Pseudomonas putida PP_0804 (Protein secretion ABC efflux system, permease and ATP-binding protein) [Q88PP4]

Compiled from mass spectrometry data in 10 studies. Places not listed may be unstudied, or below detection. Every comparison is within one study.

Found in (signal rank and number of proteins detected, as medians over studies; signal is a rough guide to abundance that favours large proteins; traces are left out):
- cultured cells  #800 of 2200 (8 studies, middle half 710 to 890)

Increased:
- Pseudomonas putida KT2440 wild-type strain cultures | acetate vs glucose as carbon source | 5.9× (n=3)
- Pseudomonas putida KT2440 cells | 50 uM PQQ vs DMSO, start-phase culture | 1.5× (n=4)

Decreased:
- engineered Pseudomonas putida KT2440 strain 2162 cells | gacA deletion vs parent strain | quantified only in parent 2162 (n=4)
- cells of engineered Pseudomonas putida KT2440 strains | evolved strain LSM1 vs parental strain JE3692, both in glucose minimal medium | 8.6× (n=4)
- Pseudomonas putida KT2440 engineered strain 2595 | 48 h vs 8 h in tubes | 30× (n=3)
- rhamnolipid-producing Pseudomonas putida JAG1 (KT2440 derivative) cells grown in M9 mineral medium | acetate vs glucose as sole carbon source | 1.7× (n=5)